DNA polymerase alpha subunit B (pola2.L) in Xenopus laevis

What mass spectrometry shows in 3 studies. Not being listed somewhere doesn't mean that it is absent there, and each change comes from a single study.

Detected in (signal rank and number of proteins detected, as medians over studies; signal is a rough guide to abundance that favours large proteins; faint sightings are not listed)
  oocytes [no. 1700 of 5100 (1 study)]

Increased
  UV-C (2000 J/m2) treated vs untreated sperm chromatin, both in mock-depleted extract — chromatin-bound proteins from sperm chromatin incubated in Xenopus laevis egg extract — 27x (n=4)
  Polk depletion vs mock depletion, on UV-C treated sperm chromatin — chromatin-bound proteins from sperm chromatin incubated in Xenopus laevis egg extract — 1.9x (n=4)
  Rev1 depletion vs mock depletion, on UV-C treated sperm chromatin — chromatin-bound proteins from sperm chromatin incubated in Xenopus laevis egg extract — 1.5x (n=4)

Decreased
  dexamethasone (16 h) vs not induced — Xenopus laevis A6-MCI kidney epithelial cells (inducible Multicilin) — 1.7x (n=3)
  dexamethasone (48 h) vs not induced — Xenopus laevis A6-MCI kidney epithelial cells (inducible Multicilin) — 2x (n=3)
  dexamethasone (72 h) vs not induced — Xenopus laevis A6-MCI kidney epithelial cells (inducible Multicilin) — 3.1x (n=3)

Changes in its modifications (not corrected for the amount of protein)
  S141 phosphorylation (A0A8J0UTF5): Gwl depletion vs control antibody, at germinal vesicle breakdown — progesterone-matured Xenopus laevis oocytes injected with HA-TRIM21 mRNA — 3.7x higher (n=5)